Title: LOC100780914 (Cytochrome b5 heme-binding domain-containing protein), Glycine max [I1L386]

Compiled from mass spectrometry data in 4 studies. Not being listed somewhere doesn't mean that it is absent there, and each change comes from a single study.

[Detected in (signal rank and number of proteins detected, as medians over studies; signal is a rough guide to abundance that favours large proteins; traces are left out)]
• alternative protein food | #530 of 4300 (1 study)
• root | #1200 of 5500 (1 study)
• radicle | #1300 of 3100 (1 study)
• seed | #2400 of 3500 (1 study)